Title: Palmitoyl-protein thioesterase ABHD10, mitochondrial (ABHD10) in Bos taurus

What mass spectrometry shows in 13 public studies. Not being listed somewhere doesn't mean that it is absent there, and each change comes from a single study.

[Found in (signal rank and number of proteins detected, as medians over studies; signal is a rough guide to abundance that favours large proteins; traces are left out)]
• sperm  no. 320 of 1700 (3 studies, 270 to 370)
• 4-6 cell embryo  no. 360 of 1600 (1 study)
• 8-12 cell embryo  no. 490 of 1600 (1 study)
• embryo  no. 650 of 1700 (1 study)
• liver  no. 440 of 720 (1 study)
• blastocyst  no. 1100 of 2200 (2 studies, 980 to 1200)
• myoblasts  no. 1800 of 4800 (1 study)
• anterior pituitary  no. 1600 of 3800 (1 study)
• kidney  no. 1900 of 5200 (1 study)
• arcuate nucleus  no. 2000 of 4300 (1 study)
• granulosa cells  no. 2600 of 4100 (1 study)

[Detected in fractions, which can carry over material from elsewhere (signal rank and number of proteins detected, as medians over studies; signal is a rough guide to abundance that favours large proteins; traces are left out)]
• heart, mitochondria  no. 440 of 3500 (1 study)

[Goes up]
• conventional differentiation medium vs undifferentiated myoblasts in myoblast medium [primary bovine myoblast lines derived from skeletal muscle and expanded in culture]: 1.6x (n=2)